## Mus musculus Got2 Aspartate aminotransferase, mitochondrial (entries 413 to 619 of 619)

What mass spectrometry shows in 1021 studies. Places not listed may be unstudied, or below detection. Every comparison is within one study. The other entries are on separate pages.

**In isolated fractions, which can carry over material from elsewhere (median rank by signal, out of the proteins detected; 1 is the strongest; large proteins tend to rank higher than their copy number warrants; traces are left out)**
- striatum, crude synaptosomes [#38 of 830 (1 study)]
- striatum synaptosomes, synaptosomes [#69 of 2500 (1 study)]
- GT1-7 cells, mitochondria [#82 of 3400 (1 study)]
- C2C12 cells, cytoplasm [#120 of 6900 (1 study)]
- spleen macrophages, culture medium [#25 of 280 (1 study)]
- cortical cultures, culture medium [#80 of 2500 (1 study)]
- hippocampus, synaptic membranes [#88 of 2900 (1 study)]
- cerebral cortex, cytosol [#150 of 8200 (1 study)]
- brain, amyloid plaques [#42 of 610 (1 study)]
- cortical cultures, culture medium (Mus musculus with Human alphaherpesvirus 1) [#88 of 2600 (1 study)]
- retina outer nuclear layer, outer nuclear layer [#98 of 3200 (1 study)]
- brown adipocytes, mitochondria [#99 of 3200 (1 study)]
- forebrain, integral membranes [#77 of 1900 (1 study)]
- primary myoblasts, cytoplasm [#110 of 3800 (1 study)]
- hippocampus, cytosol [#160 of 7800 (1 study)]
- hippocampus, plaque penumbra 2 [#39 of 440 (1 study)]
- kidney, extracted fraction [#91 of 2300 (1 study)]
- brain, nucleus [#110 of 3100 (1 study)]
- hippocampus, soluble fraction [#78 of 1500 (1 study)]
- hippocampus, senile plaques [#34 of 250 (1 study)]
- GT1-7 cells, light organelle pellet [#130 of 3500 (1 study)]
- Neuro-2a cells, soluble fraction [#79 of 1300 (1 study)]
- hippocampus, plaque penumbra 1 [#43 of 360 (1 study)]
- heart, decellularized extracellular matrix [#120 of 2600 (1 study)]
- liver, nuclear extract [#200 of 6500 (1 study)]
- 3T3-J2 fibroblasts, culture medium [#80 of 1100 (1 study)]
- cancer-associated fibroblasts, culture medium [#140 of 3400 (1 study)]
- frontal cortex, synaptosomes [#140 of 3000 (1 study)]
- brain, extracellular vesicles [#92 of 1300 (3 studies, 80 to 170)]
- small intestinal epithelial cells, cytosol [#180 of 4900 (1 study)]
- cerebral cortex, synaptic membranes [#87 of 1100 (1 study)]
- cerebral cortex, synaptic fraction [#110 of 1700 (1 study)]
- skeletal muscle, myofibrillar fraction [#91 of 1100 (1 study)]
- C2C12 myotubes, culture medium [#97 of 1200 (1 study)]
- embryonic stem cells, acid-extracted histones [#47 of 260 (1 study)]
- stem cells, chromatin [#200 of 4300 (1 study)]
- embryonic fibroblasts, culture medium [#150 of 2300 (2 studies)]
- liver, decellularized extracellular matrix [#38 of 140 (1 study)]
- embryonic stem cells, cytosol [#190 of 3300 (1 study)]
- tail tendon, soluble fraction [#170 of 2600 (1 study)]
- brain endothelial cells, culture medium [#150 of 2000 (1 study)]
- skeletal muscle, integral membranes [#110 of 1100 (1 study)]
- bone marrow-derived macrophages, culture medium [#120 of 1200 (1 study)]
- Melan-a cells, culture medium [#100 of 850 (1 study)]
- spinal cord, insoluble fraction [#230 of 3800 (1 study)]
- intestinal organoids, mitochondria [#190 of 2700 (1 study)]
- Tm1 cells, culture medium [#110 of 940 (1 study)]
- reprogrammed hepatocytes, culture medium [#150 of 1700 (1 study)]
- pancreatic cancer cells, culture medium [#200 of 2800 (1 study)]
- kidney, nuclear extract [#330 of 7200 (1 study)]
- heart, integral membranes [#130 of 1100 (1 study)]
- hepatic stellate cells, cytosol [#220 of 3100 (1 study)]
- brain microvessels, microvascular fragments [#420 of 9100 (1 study)]
- liver, nucleus [#240 of 2800 (1 study)]
- hippocampus, autophagic vesicles [#190 of 1800 (1 study)]
- lung, nuclear extract [#400 of 7400 (1 study)]
- bone marrow c-Kit+ cells, culture medium [#150 of 1000 (1 study)]
- astrocytes, culture medium [#280 of 3400 (1 study)]
- induced regulatory T cells, cell surface [#240 of 2400 (1 study)]
- striatum, extracellular vesicles [#140 of 790 (1 study)]
- feces, extracellular proteins (Mus musculus with microbial community) [#97 of 370 (1 study)]
- triceps brachii muscle, myofibrillar fraction [#110 of 460 (1 study)]
- kidney, integral membranes [#220 of 1700 (1 study)]
- lung, soluble fraction [#230 of 1900 (1 study)]
- skeletal muscle, insoluble fraction [#220 of 1800 (1 study)]
- M1 myeloid leukemia cells, cell surface [#150 of 800 (1 study)]
- dental epithelium, cytoplasm [#160 of 790 (1 study)]
- gonadal white adipocytes, culture medium [#480 of 6900 (1 study)]
- iKras PDAC cells, OOPS organic phase [#300 of 2600 (1 study)]
- liver, post-nuclear supernatant [#360 of 3800 (1 study)]
- embryonic stem cells, cell surface [#180 of 1000 (1 study)]
- SCLC cells, extracellular vesicles [#280 of 2300 (1 study)]
- Renca cells, extracellular vesicles [#170 of 840 (1 study)]
- urinary bladder, integral membranes [#250 of 1800 (1 study)]
- sciatic nerve, myelin [#190 of 1000 (1 study)]
- tail tendon, high salt/SDS extract [#210 of 1100 (1 study)]
- triceps brachii muscle, soluble fraction [#170 of 720 (1 study)]
- lung, insoluble fraction [#280 of 2000 (1 study)]
- 9091 pancreatic cancer cells, culture medium [#330 of 2700 (1 study)]
- TKE2 cells, extracellular vesicles [#220 of 1200 (1 study)]
- dental epithelium, nucleus [#300 of 2000 (1 study)]
- embryonic stem cells, nuclear extract [#380 of 3200 (2 studies, 360 to 390)]
- 4T1 cells, big extracellular vesicles [#160 of 620 (1 study)]
- bone marrow, cytoplasm [#600 of 7300 (1 study)]
- pancreas, soluble fraction [#460 of 4000 (1 study)]
- brown adipose tissue, mitochondria [#250 of 1100 (6 studies, 160 to 350)]
- bone marrow-derived dendritic cells, phagosomes [#360 of 2300 (1 study)]
- RAW264.7 cells, culture medium [#200 of 680 (1 study)]
- bone marrow neutrophils, neutrophil extracellular traps (Mus musculus with SFTS virus) [#510 of 4200 (1 study)]
- RAW264.7 cells, phagosomes [#420 of 2800 (1 study)]
- RAW264.7 cells, extracellular vesicles [#240 of 930 (1 study)]
- 8661 pancreatic cancer cells, culture medium [#410 of 2600 (1 study)]
- 4T1 cells, extracellular vesicles [#270 of 1100 (1 study)]
- cytotoxic T cells, culture medium [#290 of 1000 (1 study)]
- lung, integral membranes [#430 of 2200 (1 study)]
- E0771 LM2 cells, plasma membrane [#550 of 3300 (1 study)]
- bone marrow-derived macrophages, phagosomes [#450 of 2100 (1 study)]
- iKras PDAC cells, RNA-bound proteins (OOPS interface) [#530 of 2600 (1 study)]
- spleen, integral membranes [#520 of 2200 (1 study)]
- cortical neurons, membranes [#500 of 1900 (1 study)]
- cortical neuron neurites, neurites [#780 of 4500 (1 study)]
- mesothelial cells, cytosol [#830 of 4200 (1 study)]
- embryonic stem cells, nucleus [#950 of 5400 (2 studies, 480 to 1400)]
- T-cell blasts, exosomes [#730 of 3100 (1 study)]
- bone marrow neutrophils, neutrophil extracellular traps [#1000 of 4600 (1 study)]
- T-cell blasts, T-cell immunological synaptosomes [#890 of 3300 (1 study)]
- dermal microvascular endothelial cells, extracellular vesicles [#940 of 3300 (1 study)]
- MH-S cells, extracellular vesicles [#1100 of 4300 (1 study)]
- C2C12 cells, nucleus [#1300 of 5800 (1 study)]

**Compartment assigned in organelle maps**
- mitochondrion [cortical neurons, primary neurons, liver, E14TG2a cells, RAW264.7 cells]

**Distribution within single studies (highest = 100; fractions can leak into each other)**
- heart mitochondria 100, liver mitochondria 92, kidney mitochondria 48, brown adipose tissue mitochondria 1
- blastocyst 100, morula 8
- right ventricle 100, left ventricle 90, left atrium 45, right atrium 45
- intestinal smooth muscle 100, intestinal villus 36, intestinal crypt (Paneth cell-enriched) 27
- kidney 100, lung 27, thymus 8, spleen 7
- blastocyst 100, morula 35, 8-cell embryo 22, 4-cell embryo 16, down to late 1-cell embryo 8
- brain nucleus 100, liver nucleus 32, brain pericentric heterochromatin 1, liver pericentric heterochromatin 1
- muscle-tendon junction 100, skeletal muscle 88, tendon 41
- BV-2 cells 100, cultured microglia 60, microglia 31
- liver 100, brain 75, kidney 57
- heart 100, skeletal muscle 32, brain 29, liver 28, down to small intestine 1
- dorsal spinal cord 100, paw skin 61, dorsal root ganglion 49, sciatic nerve 34
- fractions of 4T1 cells: motile vesicles 100, blebbisomes 17, 2800 g pellet 10, large extracellular vesicles 2, down to small extracellular vesicles 1

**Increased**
- trametinib plus nintedanib (7 days) vs untreated — secreted proteins in concentrated culture supernatant of mouse 9091 pancreatic cancer cells — 1.8x (n=3)
- voluntary wheel running vs sedentary, male mice at ZT16 — biceps femoris muscle of young mice — 1.7x (n=3)
- blastocyst vs full-grown oocyte — blastocysts from C57BL/6J female x PWK/PhJ male mice, cultured in vitro from 8-cell embryos vs full-grown oocytes of C57BL/6J female mice — 91x (n=2)
- 5 days after Trypanosoma brucei brucei infection vs before infection, in haptoglobin-knockout mice — blood plasma of haptoglobin-knockout mice — 3x (n=4)
- 4 weeks vs 1 week of age — brain of C57BL/6J mice — 3.4x (n=9)
- Igf2 GGCT motif deletion vs wild type — C2C12 mouse myoblast cell lysates — 2.1x
- Cstb knockout vs wild type — cerebellar synaptosomes of postnatal day 14 mice — 1.5x (n=5)
- CYLD-deficient vs wild-type, day 3 of reprogramming — mouse embryonic fibroblasts and early iPSC colonies during reprogramming with Yamanaka factors — 1.9x (n=3)
- CYLD-deficient vs wild-type, day 4 of reprogramming — mouse embryonic fibroblasts and early iPSC colonies during reprogramming with Yamanaka factors — 1.7x (n=3)
- Klhl13 and Dusp9 heterozygous deletion vs XX wild type — female 1.8 XX mouse embryonic stem cells — 1.6x (n=6)
- 4 weeks high-fat diet then 4 weeks chow vs 8 weeks regular chow — epididymal visceral white adipose tissue of mice — 2.1x (n=5)
- COX10 knockout vs wild type — gastrocnemius muscle of adult male mice — 2x (n=3)
- hypoxia (10% O2) 48 h vs normoxia — mouse HL-1 cardiomyocyte cells — 1.6x (n=3)
- 4 weeks vs 1 week of age — kidney of C57BL/6J mice — 2.3x (n=10)
- AML1-ETO-driven vs MLL-AF9-driven leukemia — leukemia stem cell-enriched GFP+Kit+ bone marrow cells from mice transplanted with LSK cells transduced with an oncogene — 2.1x (n=4)
- NPLC0393 vs no NPLC0393, both with CCl4 — liver of male C57BL/6 mice — 2x (n=3)
- IMT vs vehicle, both on a high-fat diet — liver tissue of adult male C57BL/6N mice on a high-fat diet — 1.5x (n=3)
- day 21 vs day 7 of osteogenic differentiation — matrix vesicles isolated from extracellular matrix of MC3T3-E1 mouse osteoblast cultures — 2.3x (n=3)
- Ndufs4 knockout vs non-targeting control — allograft tumors of mouse melanoma cells grown in C57BL/6 mice — 2.5x (n=4)
- Mfn2 knockout vs control, at 8 weeks — YFP-high sorted Purkinje neurons of mice — 1.5x (n=3)
- Ube2h conditional knockout (Vav1-Cre) vs wild type — sorted blood reticulocytes of mice — 1.3x (n=3)
- human aromatase overexpression (AROM+) vs wild type — testis of 11-month-old male mice — 1.8x (n=3)
- Mov10l1 conditional knockout vs littermate control — testes of adult mice — 1.6x (n=5)
- NHWD870 (4 mg/kg, 3 weeks) vs untreated — testis of six-week-old male C57 mice — 1.5x (n=3)

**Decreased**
- low-quality vs standard-quality feeder layer, medium at 6 h — conditioned medium of lethally irradiated mouse 3T3-J2 fibroblast feeder cells — 2.7x (n=3)
- high-fat diet vs regular chow diet, 6 months — aorta of Ldlr-deficient mice — 1.7x (n=4)
- Fa2h knockout vs wild type, at 13 months of age — myelin purified from brains of mice — 1.5x (n=3)
- Cct8 knockout vs wild type, resting — naive CD4 T cells sorted from lymph nodes of mice — 1.7x (n=3)
- FOXK1 overexpression vs empty vector, both activated with CD3/CD28 for 48 h — primary CD4+ T cells from mice transduced with a Foxk1 vector vs primary CD4+ T cells from mice transduced with an empty vector — 1.5x (n=4)
- neonatal vs normal-hearing adult — cochleae of male BALB/c mice vs cochleae of adult male BALB/c mice — 4.1x (n=3)
- wild-type C. rodentium-attached cells (6 dpi) vs uninfected — EpCAM+ colonic epithelial cells sorted from distal colon of C57BL/6 mice — 1.4x (n=3)
- Usp30 knockout vs wild type, IL-2 maintained — in vitro activated cytotoxic T lymphocytes from mouse, maintained in IL-2 — 1.5x (n=4)
- heterozygous Chchd10 mutant knock-in vs wild type — heart tissue of mice — 1.4x (n=4)
- extracellular Kdo2-lipid A (1 ng/mL, 24 h) vs untreated — immortalized bone-marrow-derived macrophages from mice — 1.5x (n=3)
- Pam3CSK4 priming then transfected lipid IVa vs untreated — immortalized bone-marrow-derived macrophages from mice — 2.1x (n=3)
- unilateral ureteral obstruction vs sham operation — kidney of adult mice — 3.5x (n=5)
- postnatal day 1 vs embryonic day 15.5, wild type — whole lenses of postnatal day 1 C57BL/6J mice vs whole lenses of embryonic day 15.5 C57BL/6J mice — 1.4x (n=3)
- postnatal day 30 vs postnatal day 1, wild type — whole lenses of postnatal day 30 C57BL/6J mice vs whole lenses of postnatal day 1 C57BL/6J mice — 1.6x (n=3)
- CCl4 vs olive oil control — liver of male C57BL/6 mice — 1.4x (n=3)
- MYC-driven hepatocellular carcinoma (MYC on) vs normal liver (MYC off) — liver of LAP-tTA/tetO-MYC mice — 3.2x (n=9)
- hepatocyte Tsc1 knockout with RagA GTP vs wild type — livers of adult female mice after 24 h fasting — 1.5x (n=4)
- Pkp2 conditional knockout vs control — right ventricle of mice — 1.5x (n=5)
- high-fat diet vs control diet — subcutaneous white adipose tissue of adult male C57BL/6 mice — 1.7x (n=6)
- smooth muscle-specific LRP1 knockout vs wild type — superior mesenteric artery of 14-week-old mice — 1.7x (n=4)

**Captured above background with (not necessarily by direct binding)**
- FZD4-BioID pull-down vs GFP-BioID pull-down — streptavidin pull-downs of V5-FZD4-BioID from mouse bEnd.3 brain endothelial cells vs streptavidin pull-downs of GFP-BioID from mouse bEnd.3 brain endothelial cells — 4.6x (n=2)
- doxycycline-induced V2 complementation vs no doxycycline — BiCAP GFP-trap pull-downs of FAM134B1-Venus fragment complexes from C2C12 myotubes — 3.6x (n=4)
- light irradiation (100 mA) vs no light — biotin-labeled proteins enriched from mouse cerebellum after in vivo photo-proximity labeling with GRID2 nanobody Nb381-DBF and labeling reagent 2 — 3.8x (n=2)
- TurboID pull-down vs general negative control — TurboID streptavidin pull-downs from mouse embryonic fibroblast cells — 2.8x (n=5)
- photocatalyst CAT-S labeling vs no-catalyst control — streptavidin pull-downs of mitochondrial proximity-labeled proteins from dissociated kidney cells of healthy C57BL/6 mice — 5.8x (n=3)
- APEX2-CCNF biotinylation with biotin-phenol vs without biotin-phenol — streptavidin pull-downs from mouse N2a cells stably expressing myc-APEX2-CCNF — 13x (n=3)
- SSBP1 antibody vs PABPC1 antibody — antibody-guided proximity-labeling pull-downs from mouse RAW264.7 macrophage cells — 3x (n=3)
- B2 SINE 5' fragment RNA pull-down vs biotin-only pull-down — sciatic nerve axoplasm of mice, pulled down with biotinylated RNA — 3x (n=3)
- B2 SINE 3' fragment RNA pull-down vs biotin-only pull-down — sciatic nerve axoplasm of mice, pulled down with biotinylated RNA — 2.5x (n=3)

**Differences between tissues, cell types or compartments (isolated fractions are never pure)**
- MoVes vs small EVs — extracellular vesicles from mouse 4T1 breast cancer cells — 1200x higher (n=3)
- MoVes vs large EVs — extracellular vesicles from mouse 4T1 breast cancer cells — 44x higher (n=3)
- abscess interface vs cortex, 10 days post infection — Mus musculus — 8.9x lower (n=2)
- MDVs vs parental mitochondria, PINK1 wild-type — Mus musculus brain — 2.8x higher (n=3)
- MDVs vs parental mitochondria, PINK1 knockout — Mus musculus brain — 3.3x higher (n=3)
- pericentric heterochromatin vs whole nuclei, brain — Mus musculus brain — 130x lower (n=3)
- isolated brain endothelial cells vs full brain tissue — Mus musculus — 2.4x lower (n=4)
- dorsal spinal cord vs dorsal root ganglia — Mus musculus — 2x higher (n=6)
- heart vs brown adipose tissue — Mus musculus mitochondria — 66x higher (n=5)
- crypt region (Paneth cell-enriched) vs smooth muscle — laser-capture microdissected regions of mouse small intestine — 3.5x lower (n=3)
- kidney vs liver — Mus musculus mitochondria — 1.9x lower (n=5)
- kidney vs brain — Mus musculus — 1.3x lower (n=2)
- kidney vs liver, ZT4 — Mus musculus nuclear extract — 1.9x lower (n=3)
- abscess vs cortex, 4 days post infection — Mus musculus — 3.3x lower (n=3)
- left atrium vs left ventricle — heart tissue of mice — 1.9x lower (n=3)
- liver vs kidney — Mus musculus — 1.3x higher (n=4)
- pericentric heterochromatin vs whole nuclei, liver — Mus musculus liver — 89x lower (n=3)
- liver vs brain — Mus musculus — 1.3x higher (n=2)
- lung vs kidney — Mus musculus — 4.1x lower (n=3)
- lung vs liver, ZT10 — Mus musculus nuclear extract — 6.8x lower (n=3)
- nucleus vs whole cell input — mouse neural stem cells — 1.6x lower (n=4)
- pDC vs cDC1 — Mus musculus — 1.6x lower (n=4)
- outer nuclear layer vs photoreceptor segments, in control mice — Mus musculus — 4.9x lower (n=6)
- right atrium vs right ventricle — heart tissue of mice — 2.2x lower (n=3)
- TIS vs parental cell lysate — Mus musculus T-cell blasts — 6.9x lower (n=3)
- exosomes vs parental cell lysate — Mus musculus T-cell blasts — 3.3x lower (n=3)
- TIS vs parental cell lysate — Mus musculus T-cell blasts — 3x lower (n=3)
- tendon vs central muscle — soleus muscle of mice, dissected into parts — 2x lower (n=4)

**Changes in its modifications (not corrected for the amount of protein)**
- T332 phosphorylation (P05202): TrkC D240A;D242A knock-in vs wild type — cortex of 4-6 week-old mice — 1.4x lower (n=4)
- Y96 phosphotyrosine (P05202): Fgfr2 lacking exon 18 vs full-length Fgfr2 — mouse NMuMG mammary epithelial cells stably expressing the indicated construct — 3.3x higher (n=3)